Bos taurus ACTR10 Actin-related protein 10

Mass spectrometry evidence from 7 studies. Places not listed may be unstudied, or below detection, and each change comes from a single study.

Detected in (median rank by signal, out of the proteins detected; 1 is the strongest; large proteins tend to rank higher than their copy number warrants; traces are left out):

- granulosa cells: rank 900 of 4100 (1 study)
- 8-12 cell embryo: rank 900 of 1600 (1 study)
- myoblasts: rank 1600 of 4800 (1 study)
- 4-6 cell embryo: rank 1000 of 1600 (1 study)
- arcuate nucleus: rank 1700 of 4300 (1 study)
- kidney: rank 2200 of 5200 (1 study)
- anterior pituitary: rank 2000 of 3800 (1 study)
- rumen epithelium: rank 1900 of 3000 (1 study)